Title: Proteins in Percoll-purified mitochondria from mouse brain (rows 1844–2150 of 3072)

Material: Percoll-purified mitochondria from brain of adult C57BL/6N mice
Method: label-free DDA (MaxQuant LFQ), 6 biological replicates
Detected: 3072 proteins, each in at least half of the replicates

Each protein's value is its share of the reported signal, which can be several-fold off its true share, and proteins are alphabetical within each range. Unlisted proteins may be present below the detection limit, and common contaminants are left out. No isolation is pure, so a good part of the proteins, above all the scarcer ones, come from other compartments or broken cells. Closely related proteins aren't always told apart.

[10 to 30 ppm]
RIKEN cDNA 2310061I04 gene (2310061I04Rik)
Adenylate cyclase type 5 (Adcy5) — known location: cell membrane and cell projection
Adhesion G protein-coupled receptor B1 (Adgrb1) — known location: cell membrane and cell projection
Adhesion G protein-coupled receptor B3 (Adgrb3) — known location: cell membrane
ADP-ribosylhydrolase ARH1 (Adprh)
Arf-GAP with GTPase, ANK repeat and PH domain-containing protein 1 (Agap1) — known location: cytoplasm
1-acyl-sn-glycerol-3-phosphate acyltransferase gamma (Agpat3) — known location: endoplasmic reticulum and nucleus
Apical junction component 1 homolog (Ajm1) — known location: apical cell membrane and cell projection
Acidic leucine-rich nuclear phosphoprotein 32 family member A (Anp32a) — known location: nucleus and cytoplasm
AP-3 complex subunit sigma-1 (Ap3s1) — known location: Golgi and cytoplasmic vesicle membrane
Amyloid-beta A4 precursor protein-binding family A member 1 (Apba1) — known location: cytoplasm and perinuclear region
ADP-ribosylation factor 4 (Arf4) — known location: Golgi and membrane
Rho GTPase-activating protein 21 (Arhgap21) — known location: Golgi and cell junction
Rho GTPase-activating protein 32 (Arhgap32) — known location: postsynaptic density and cell projection
Rho GTPase-activating protein 35 (Arhgap35) — known location: cytoplasm and cytoskeleton
Rho guanine nucleotide exchange factor 33 (Arhgef33)
ADP-ribosylation factor-like protein 3 (Arl3) — known location: Golgi and cytoplasm
ADP-ribosylation factor-like protein 6-interacting protein 1 (Arl6ip1) — known location: endomembrane system and endoplasmic reticulum
Arf-GAP with SH3 domain, ANK repeat and PH domain-containing protein 1 (Asap1) — known location: cytoplasm and membrane
Argininosuccinate lyase (Asl)
Aspartoacylase (Aspa) — known location: cytoplasm and nucleus
Atlastin-2 (Atl2) — known location: endoplasmic reticulum
ATP synthase mitochondrial F1 complex assembly factor 2 (Atpaf2) — known location: mitochondrion
BAG family molecular chaperone regulator 5 (Bag5)
Large proline-rich protein BAG6 (Bag6) — known location: cytoplasm and cytosol
B-cell receptor-associated protein 29 (Bcap29) — known location: endoplasmic reticulum
Flavin reductase (NADPH) (Blvrb) — known location: cytoplasm
BTB/POZ domain-containing protein 8 (Btbd8) — known location: cell projection and axon
Voltage-dependent R-type calcium channel subunit alpha-1E (Cacna1e) — known location: membrane
Voltage-dependent calcium channel subunit alpha-2/delta-3 (Cacna2d3) — known location: membrane
Voltage-dependent L-type calcium channel subunit beta-3 (Cacnb3) — known location: cytoplasm
Voltage-dependent calcium channel gamma-2 subunit (Cacng2) — known location: membrane and synapse
Calcium-dependent secretion activator 2 (Cadps2) — known location: cytoplasmic vesicle membrane and synapse
Calcium-binding and coiled-coil domain-containing protein 1 (Calcoco1) — known location: cytoplasm and nucleus
Calcium/calmodulin-dependent protein kinase kinase 2 (Camkk2) — known location: nucleus and cytoplasm
Calmodulin-regulated spectrin-associated protein 3 (Camsap3) — known location: cytoplasm and cytoskeleton
Cerebellin-1 (Cbln1) — known location: secreted and postsynaptic cell membrane
PAT complex subunit CCDC47 (Ccdc47) — known location: endoplasmic reticulum and rough endoplasmic reticulum membrane
Coiled-coil domain-containing protein 6 (Ccdc6) — known location: cytoplasm and cytoskeleton
CD44 antigen (Cd44) — known location: cell membrane and cell projection
CD99 antigen-like protein 2 (Cd99l2) — known location: cell membrane and cell junction
Cdc42 effector protein 4 (Cdc42ep4) — known location: endomembrane system and cytoplasm
Cadherin-10 (Cdh10) — known location: cell membrane
CDP-diacylglycerol--inositol 3-phosphatidyltransferase (Cdipt) — known location: endoplasmic reticulum and cell membrane
Phosphatidate cytidylyltransferase 2 (Cds2) — known location: endoplasmic reticulum
Protein CDV3 (Cdv3) — known location: cytoplasm
Charged multivesicular body protein 5 (Chmp5) — known location: cytoplasm and cytosol
CAP-Gly domain-containing linker protein 1 (Clip1) — known location: cytoplasm and cytoskeleton
COX assembly mitochondrial protein 2 homolog (Cmc2) — known location: mitochondrion
Protein canopy homolog 2 (Cnpy2) — known location: endoplasmic reticulum
COP9 signalosome complex subunit 5 (Cops5) — known location: cytoplasm and cytosol
COP9 signalosome complex subunit 6 (Cops6) — known location: cytoplasm and nucleus
Coenzyme Q-binding protein COQ10 homolog B, mitochondrial (Coq10a)
Atypical kinase COQ8B, mitochondrial (Coq8b) — known location: mitochondrion and cytoplasm
Heme A synthase COX15 (Cox15) — known location: mitochondrion
Copine-1 (Cpne1) — known location: nucleus and cytoplasm
Copine-4 (Cpne4)
Copine-5 (Cpne5) — known location: perikaryon and cell projection
Capping protein inhibiting regulator of actin like (Cracdl)
Crk-like protein (Crkl)
Cystatin-C (Cst3) — known location: secreted
Catenin alpha-1 (Ctnna1) — known location: cytoplasm and cytoskeleton
Cullin-1 (Cul1)
Cullin-3 (Cul3) — known location: nucleus and Golgi
Aromatic-L-amino-acid decarboxylase (Ddc)
Density-regulated protein (Denr) — known location: cytoplasm
DnaJ homolog subfamily B member 2 (Dnajb2) — known location: cytoplasm and nucleus
DnaJ homolog subfamily B member 4 (Dnajb4) — known location: cytoplasm and cell membrane
DnaJ homolog subfamily B member 6 (Dnajb6) — known location: cytoplasm and perinuclear region
Ethylmalonyl-CoA decarboxylase (Echdc1) — known location: cytoplasm and cytosol
Elongation factor 1-beta (Eef1b)
EH domain-containing protein 4 (Ehd4) — known location: early endosome membrane and recycling endosome membrane
Eukaryotic translation initiation factor 4E (Eif4e) — known location: cytoplasm and p-body
Eukaryotic translation initiation factor 4 gamma 1 (Eif4g1) — known location: cytoplasm and nucleus
Eukaryotic translation initiation factor 5 (Eif5) — known location: cytoplasm
EARP and GARP complex-interacting protein 1 (Eipr1) — known location: Golgi
Protein phosphatase 1 regulatory subunit 29 (Elfn2) — known location: membrane
ER membrane protein complex subunit 8 (Emc8) — known location: endoplasmic reticulum
Enolase-phosphatase E1 (Enoph1) — known location: cytoplasm and nucleus
Epsin 2 (Epn2)
Epidermal growth factor receptor substrate 15 (Eps15) — known location: cytoplasm and cell membrane
Endoplasmic reticulum-Golgi intermediate compartment protein 1 (Ergic1) — known location: endoplasmic reticulum and Golgi
Exocyst complex component 1 (Exoc1) — known location: midbody and midbody ring
Exocyst complex component 3 (Exoc3) — known location: cytoplasm and perinuclear region
Exocyst complex component 4 (Exoc4) — known location: midbody and midbody ring
Exocyst complex component 8 (Exoc8) — known location: cytoplasm and perinuclear region
Fatty acid-binding protein, brain (Fabp7) — known location: cytoplasm
Fumarylacetoacetase (Fah)
Protein FAM81A (Fam81a) — known location: postsynaptic density and cytoplasm
Ferredoxin-2, mitochondrial (Fdx2) — known location: mitochondrion
Formin-like protein 1 (Fmnl1) — known location: cytoplasm and cell membrane
Ketosamine-3-kinase (Fn3krp)
Lysophospholipase D GDPD1 (Gdpd1) — known location: cytoplasm and membrane
ADP-ribosylation factor-binding protein GGA1 (Gga1) — known location: Golgi and endosome membrane
Beta-galactosidase (Glb1) — known location: lysosome
Golgi apparatus protein 1 (Glg1) — known location: cell membrane and Golgi
Glutaredoxin-1 (Glrx) — known location: cytoplasm
Ganglioside GM2 activator (Gm2a) — known location: lysosome
Predicted gene, 56451 (Gm56451)
Glia maturation factor beta (Gmfb)
Mannose-1-phosphate guanylyltransferase catalytic subunit beta (Gmppb) — known location: cytoplasm
GMP reductase 1 (Gmpr)
Glucosamine-6-phosphate deaminase 1 (Gnpda1) — known location: cytoplasm
Glutamate receptor ionotropic, NMDA 2A (Grin2a) — known location: cell projection and dendritic spine
Metabotropic glutamate receptor 7 (Grm7) — known location: cell membrane
G-rich sequence factor 1 (Grsf1) — known location: mitochondrion
Guanylate cyclase soluble subunit beta-1 (Gucy1b1) — known location: cytoplasm
Translation factor Guf1, mitochondrial (Guf1) — known location: mitochondrion
Beta-hexosaminidase subunit alpha (Hexa) — known location: lysosome
High mobility group protein B1 (Hmgb1) — known location: nucleus and cytoplasm
Homer protein homolog 2 (Homer2) — known location: cytoplasm and cell membrane
Immunoglobulin superfamily member 21 (Igsf21) — known location: postsynaptic cell membrane
IQ motif and SEC7 domain-containing protein 3 (Iqsec3) — known location: cytoplasm and postsynaptic density
Integral membrane protein 2B (Itm2b) — known location: Golgi and cell membrane
Inositol-trisphosphate 3-kinase A (Itpka) — known location: cytoplasm and cytoskeleton
Intersectin-2 (Itsn2) — known location: cytoplasm
Kelch repeat and BTB domain-containing protein 11 (Kbtbd11)
Potassium voltage-gated channel subfamily A member 2 (Kcna2) — known location: cell membrane and membrane
Kv channel-interacting protein 4 (Kcnip4) — known location: cell membrane and cytoplasm
Alpha-ketoglutarate dehydrogenase component 4 (Kgd4) — known location: mitochondrion
Lysosome-associated membrane glycoprotein 2 (Lamp2) — known location: lysosome and endosome membrane
Galectin-1 (Lgals1) — known location: secreted and extracellular space
Legumain (Lgmn) — known location: lysosome
Protein lin-7 homolog B (Lin7b) — known location: cell membrane and basolateral cell membrane
Leucine-rich repeat and immunoglobulin-like domain-containing nogo receptor-interacting protein 1 (Lingo1) — known location: cell membrane
Leucine-rich repeat-containing protein 47 (Lrrc47)
Leucine-rich repeat-containing protein 4B (Lrrc4b) — known location: membrane and presynaptic cell membrane
Lysophospholipase-like protein 1 (Lyplal1) — known location: cytoplasm and cytosol
Cation-dependent mannose-6-phosphate receptor (M6pr) — known location: lysosome
E3 ubiquitin-protein ligase MARCHF5 (Marchf5) — known location: mitochondrion and endoplasmic reticulum
Serine/threonine-protein kinase MARK2 (Mark2) — known location: cell membrane and lateral cell membrane
Methionine--tRNA ligase, mitochondrial (Mars2) — known location: mitochondrion
Acyl-coenzyme A thioesterase MBLAC2 (Mblac2) — known location: endoplasmic reticulum and cell membrane
[F-actin]-monooxygenase MICAL3 (Mical3) — known location: cytoplasm and cell cortex
Misshapen-like kinase 1 (Mink1) — known location: cytoplasm and postsynaptic density
Mannose-6-phosphate isomerase (Mpi) — known location: cytoplasm
55 kDa erythrocyte membrane protein (Mpp1) — known location: cell membrane and cell projection
Ras-related protein M-Ras (Mras) — known location: cell membrane
Large ribosomal subunit protein uL23m (Mrpl23) — known location: mitochondrion
Large ribosomal subunit protein bL27m (Mrpl27) — known location: mitochondrion
Large ribosomal subunit protein bL32m (Mrpl32) — known location: mitochondrion
Large ribosomal subunit protein uL4m (Mrpl4) — known location: mitochondrion
Large ribosomal subunit protein mL43 (Mrpl43) — known location: mitochondrion
Large ribosomal subunit protein mL54 (Mrpl54) — known location: mitochondrion
Small ribosomal subunit protein uS14m (Mrps14) — known location: mitochondrion
Small ribosomal subunit protein uS17m (Mrps17) — known location: mitochondrion
Small ribosomal subunit protein mS40 (Mrps18b) — known location: mitochondrion
Small ribosomal subunit protein bS21m (Mrps21) — known location: mitochondrion
Small ribosomal subunit protein uS3m (Mrps24) — known location: mitochondrion
Neurocan core protein (Ncan) — known location: secreted
BOS complex subunit NCLN (Ncln) — known location: endoplasmic reticulum
Protein NDRG1 (Ndrg1) — known location: cytoplasm and cytosol
NADH dehydrogenase (ubiquinone) complex I, assembly factor 6 (Ndufaf6) — known location: mitochondrion
Nectin-1 (Nectin1) — known location: cell membrane and cell junction
Neurofibromin (Nf1) — known location: nucleus and nucleolus
Nitric oxide synthase 1 (Nos1) — known location: cell membrane and sarcolemma
NPC intracellular cholesterol transporter 2 (Npc2) — known location: secreted and endoplasmic reticulum
Neuritin (Nrn1) — known location: cell membrane and synapse
Serine/threonine-protein kinase OSR1 (Oxsr1) — known location: cytoplasm
Proliferation-associated protein 2G4 (Pa2g4) — known location: cytoplasm and nucleus
Probable proline--tRNA ligase, mitochondrial (Pars2) — known location: mitochondrion
Protocadherin 9 (Pcdh9)
Neuroendocrine convertase 2 (Pcsk2) — known location: cytoplasmic vesicle and secretory vesicle
Prenylcysteine oxidase 1 (Pcyox1) — known location: lysosome
Ethanolamine-phosphate cytidylyltransferase (Pcyt2)
3-phosphoinositide-dependent protein kinase 1 (Pdpk1) — known location: cytoplasm and nucleus
Proenkephalin-A (Penk) — known location: cytoplasmic vesicle and secretory vesicle
Peroxisomal membrane protein PEX14 (Pex14) — known location: peroxisome
Prefoldin subunit 6 (Pfdn6)
Membrane-associated progesterone receptor component 2 (Pgrmc2) — known location: membrane and nucleus
PITH domain-containing protein 1 (Pithd1) — known location: cytoplasm
Membrane-associated phosphatidylinositol transfer protein 2 (Pitpnm2) — known location: endomembrane system and cytoplasm
1-phosphatidylinositol 4,5-bisphosphate phosphodiesterase eta-2 (Plch2) — known location: cytoplasm and cell membrane
Inactive phospholipase C-like protein 2 (Plcl2) — known location: cytoplasm
Pyridoxine-5'-phosphate oxidase (Pnpo)
Liprin-alpha 4 (Ppfia4)
Serine/threonine-protein phosphatase PP1-beta catalytic subunit (Ppp1cb) — known location: cytoplasm and nucleus
Protein phosphatase 1 regulatory subunit 12A (Ppp1r12a) — known location: cytoplasm and cytoskeleton
Protein phosphatase 1 regulatory subunit 21 (Ppp1r21) — known location: early endosome
PRELI domain containing protein 3A (Prelid3a) — known location: mitochondrion
Prickle-like protein 2 (Prickle2) — known location: nucleus
cAMP-dependent protein kinase catalytic subunit alpha (Prkaca) — known location: cytoplasm and cell membrane
Proline-rich transmembrane protein 3 (Prrt3) — known location: membrane
Proteasome subunit alpha type-4 (Psma4) — known location: cytoplasm and nucleus
26S proteasome non-ATPase regulatory subunit 5 (Psmd5)
26S proteasome non-ATPase regulatory subunit 8 (Psmd8)
Parathymosin (Ptms)
Tyrosine-protein phosphatase non-receptor type 5 (Ptpn5) — known location: endoplasmic reticulum and cytoplasm
Tyrosine-protein phosphatase non-receptor type 9 (Ptpn9) — known location: cytoplasm
Transcriptional regulator protein Pur-beta (Purb) — known location: nucleus
Pyrroline-5-carboxylate reductase 3 (Pycr3) — known location: cytoplasm
Uncharacterized protein C1orf198 homolog (Q8C3W1) — known location: cytoplasm
KH domain-containing RNA-binding protein QKI (Qki) — known location: cytoplasm and nucleus
Ras-related protein Rab-23 (Rab23) — known location: cell membrane and cytoplasm
Ras-related protein Rab-31 (Rab31) — known location: early endosome and Golgi
Ras-related protein Rab-33B (Rab33b) — known location: Golgi and preautophagosomal structure membrane
Rab3 GTPase-activating protein non-catalytic subunit (Rab3gap2) — known location: cytoplasm and endoplasmic reticulum
Ras-related protein Rab-8A (Rab8a) — known location: cell membrane and Golgi
Rab GTPase-activating protein 1 (Rabgap1) — known location: cytoplasm and cytosol
Geranylgeranyl transferase type-2 subunit alpha (Rabggta)
Rab-like protein 6 (Rabl6) — known location: nucleus and cytoplasm
Ras-related C3 botulinum toxin substrate 3 (Rac3) — known location: cytoplasm and endomembrane system
Ras-related protein Rap-1A (Rap1a) — known location: cell membrane and cell junction
Arginine--tRNA ligase, cytoplasmic (Rars1) — known location: cytoplasm and cytosol
Serine hydrolase RBBP9 (Rbbp9)
Retinol dehydrogenase 11 (Rdh11) — known location: endoplasmic reticulum
Regulator of G-protein signaling 6 (Rgs6) — known location: cytoplasm and cytosol
RING finger protein 214 (Rnf214)
Protein XRP2 (Rp2) — known location: cell membrane and cell projection
Large ribosomal subunit protein uL5 (Rpl11) — known location: nucleus and nucleolus
Large ribosomal subunit protein uL13 (Rpl13a) — known location: cytoplasm
Large ribosomal subunit protein eL15 (Rpl15) — known location: cytoplasm
Large ribosomal subunit protein eL18 (Rpl18) — known location: cytoplasm and cytosol
Large ribosomal subunit protein eL20 (Rpl18a) — known location: cytoplasm
Large ribosomal subunit protein eL24 (Rpl24) — known location: cytoplasm
Large ribosomal subunit protein uL15 (Rpl27a) — known location: cytoplasm
Large ribosomal subunit protein eL28 (Rpl28) — known location: cytoplasm
Large ribosomal subunit protein eL30 (Rpl30) — known location: cytoplasm
Small ribosomal subunit protein uS17 (Rps11) — known location: cytoplasm and nucleus
Small ribosomal subunit protein uS8 (Rps15a) — known location: cytoplasm and nucleus
Small ribosomal subunit protein uS9 (Rps16) — known location: cytoplasm and nucleus
Small ribosomal subunit protein uS10 (Rps20) — known location: cytoplasm
Small ribosomal subunit protein eS25 (Rps25) — known location: cytoplasm
Small ribosomal subunit protein eS27-like (Rps27l)
Small ribosomal subunit protein uS3 (Rps3) — known location: cytoplasm and nucleus
Small ribosomal subunit protein eS1 (Rps3a) — known location: cytoplasm and nucleus
Small ribosomal subunit protein eS6 (Rps6) — known location: cytoplasm and nucleus
Ribosomal protein S6 kinase alpha-3 (Rps6ka3) — known location: nucleus and cytoplasm
Small ribosomal subunit protein eS8 (Rps8) — known location: cytoplasm and membrane
Small ribosomal subunit protein uS2 (Rpsa) — known location: cell membrane and cytoplasm
Ras-related protein R-Ras2 (Rras2) — known location: cell membrane and Golgi
Protein S100-A13 (S100a13) — known location: cytoplasm and secreted
Small COPII coat GTPase SAR1A (Sar1a) — known location: endoplasmic reticulum and Golgi
Secernin-3 (Scrn3)
Succinate dehydrogenase assembly factor 4, mitochondrial (Sdhaf4) — known location: mitochondrion
SEC14-like protein 2 (Sec14l2) — known location: cytoplasm and nucleus
Protein transport protein Sec23A (Sec23a) — known location: cytoplasmic vesicle and copii-coated vesicle membrane
Protein transport protein Sec31A (Sec31a) — known location: cytoplasm and cytoplasmic vesicle
Seizure 6-like protein 2 (Sez6l2) — known location: cell membrane and endoplasmic reticulum
Protein shisa-7 (Shisa7) — known location: postsynaptic density membrane
Protein Shroom2 (Shroom2) — known location: apical cell membrane and cell junction
Excitatory amino acid transporter 4 (Slc1a6) — known location: cell membrane
Mitochondrial thiamine pyrophosphate carrier (Slc25a19) — known location: mitochondrion
Solute carrier family 25 member 35 (Slc25a35) — known location: mitochondrion
Long-chain fatty acid transport protein 1 (Slc27a1) — known location: cell membrane and mitochondrion
Proton myo-inositol cotransporter (Slc2a13) — known location: cell membrane
Sodium- and chloride-dependent glycine transporter 2 (Slc6a5) — known location: cell membrane
Large neutral amino acids transporter small subunit 1 (Slc7a5) — known location: apical cell membrane and cell membrane
Sodium/hydrogen exchanger 1 (Slc9a1) — known location: cell membrane and basolateral cell membrane
Sarcolemmal membrane-associated protein (Slmap) — known location: cell membrane and sarcolemma
Sphingomyelin phosphodiesterase 3 (Smpd3) — known location: Golgi and cell membrane
Sorting nexin-4 (Snx4) — known location: early endosome and early endosome membrane
Sorting nexin-6 (Snx6) — known location: early endosome membrane and cytoplasmic vesicle
Sorbin and SH3 domain-containing protein 1 (Sorbs1) — known location: cell junction and adherens junction
Sorbin and SH3 domain-containing protein 2 (Sorbs2) — known location: cytoplasm and perinuclear region
Sorbitol dehydrogenase (Sord) — known location: mitochondrion and cell projection
Signal peptidase complex subunit 2 (Spcs2) — known location: endoplasmic reticulum
Cytospin-B (Specc1) — known location: nucleus and membrane
Translocon-associated protein subunit delta (Ssr4) — known location: endoplasmic reticulum
Serine/threonine-protein kinase 24 (Stk24) — known location: cytoplasm and nucleus
Stathmin-3 (Stmn3) — known location: Golgi and cell projection
Striatin-4 (Strn4) — known location: cytoplasm and membrane
Syntaxin-binding protein 6 (Stxbp6) — known location: cytoplasm and membrane
Sulfotransferase 4A1 (Sult4a1) — known location: cytoplasm
Small ubiquitin-related modifier 3 (Sumo3) — known location: cytoplasm and nucleus
Synaptic vesicle 2-related protein (Svop) — known location: cytoplasmic vesicle and secretory vesicle
Protein TANC2 (Tanc2) — known location: cell projection and dendritic spine
Threonine--tRNA ligase 1, cytoplasmic (Tars1) — known location: cytoplasm
TBC1 domain family member 10B (Tbc1d10b) — known location: cytoplasm
Tubulin-specific chaperone A (Tbca) — known location: cytoplasm and cytoskeleton
Transcription elongation factor A protein-like 3 (Tceal3/Tceal5) — known location: nucleus
Tyrosine 3-monooxygenase (Th) — known location: cytoplasm and perinuclear region
L-threonine aldolase (Tha1)
Mitochondrial import inner membrane translocase subunit Tim17-B (Timm17b) — known location: mitochondrion
Mitochondrial import inner membrane translocase subunit Tim23 (Timm23) — known location: mitochondrion
Complex I assembly factor TIMMDC1, mitochondrial (Timmdc1) — known location: mitochondrion
Transmembrane emp24 domain-containing protein 10 (Tmed10) — known location: endoplasmic reticulum and Golgi
Transmembrane emp24 domain-containing protein 2 (Tmed2) — known location: cytoplasmic vesicle membrane and cytoplasmic vesicle
Transmembrane protein 143 (Tmem143) — known location: membrane
Transmembrane protein 14C (Tmem14c) — known location: mitochondrion
Thymosin beta 15b like (Tmsb15l)
Thioredoxin-related transmembrane protein 1 (Tmx1) — known location: endoplasmic reticulum and mitochondrion
Transportin-1 (Tnpo1) — known location: cytoplasm and nucleus
Target of Myb1 membrane trafficking protein (Tom1) — known location: cytoplasm and endosome membrane
TP53-regulated inhibitor of apoptosis 1 (Triap1) — known location: mitochondrion
Tripartite motif-containing protein 3 (Trim3) — known location: cytoplasm and early endosome
tRNA methyltransferase 10 homolog C (Trmt10c) — known location: mitochondrion
Mitochondrial tRNA-specific 2-thiouridylase 1 (Trmu) — known location: mitochondrion
Tumor protein p53-inducible protein 11 (Trp53i11) — known location: membrane
TSC22 domain family protein 1 (Tsc22d1) — known location: cytoplasm and nucleus
Tetraspanin-2 (Tspan2) — known location: membrane
Ubiquitin-conjugating enzyme E2 D2 (Ube2d2/Ube2d3/Ube2d2b)
Ubiquitin-conjugating enzyme E2 K (Ube2k) — known location: cytoplasm
Ubiquilin-2 (Ubqln2) — known location: cytoplasm and nucleus
E3 ubiquitin-protein ligase UBR4 (Ubr4) — known location: cytoplasm and cytoskeleton
Ubiquitin-fold modifier-conjugating enzyme 1 (Ufc1)
Protein VAC14 homolog (Vac14) — known location: endosome membrane and microsome membrane
Valine--tRNA ligase (Vars1)
Prefoldin subunit 3 (Vbp1) — known location: cytoplasm and nucleus
Vascular cell adhesion protein 1 (Vcam1) — known location: cell membrane and secreted
Deubiquitinating protein VCPIP1 (Vcpip1) — known location: nucleus and cytoplasm
Vacuolar protein sorting-associated protein 26A (Vps26a) — known location: cytoplasm and endosome membrane
Vacuolar protein sorting-associated protein 45 (Vps45) — known location: Golgi and endosome membrane
Vacuolar protein sorting-associated protein VTA1 homolog (Vta1) — known location: cytoplasm and endosome membrane
WD repeat and FYVE domain-containing protein 1 (Wdfy1) — known location: early endosome
WD repeat-containing protein 44 (Wdr44) — known location: cytoplasm and cytosol
Xaa-Pro aminopeptidase 1 (Xpnpep1) — known location: cytoplasm and cytosol